**2-deoxy-scyllo-inosamine dehydrogenase (SCO3477), Streptomyces coelicolor**

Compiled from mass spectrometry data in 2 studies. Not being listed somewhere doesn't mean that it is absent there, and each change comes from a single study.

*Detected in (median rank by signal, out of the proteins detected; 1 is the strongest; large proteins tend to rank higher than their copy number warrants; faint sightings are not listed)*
cultured cells [no. 870 of 2000 (2 studies, 610 to 1100)]

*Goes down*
strain 2H1A vs wild type [Streptomyces coelicolor colonies grown on SFM agar]: quantified only in Wild type (n=3)
strain 2H1I vs wild type [Streptomyces coelicolor colonies grown on SFM agar]: 5-fold (n=3)
strain 8H1B vs wild type [Streptomyces coelicolor colonies grown on SFM agar]: quantified only in Wild type (n=3)
strain 9H1A vs wild type [Streptomyces coelicolor colonies grown on SFM agar]: quantified only in Wild type (n=3)
strain 9H1B vs wild type [Streptomyces coelicolor colonies grown on SFM agar]: quantified only in Wild type (n=3)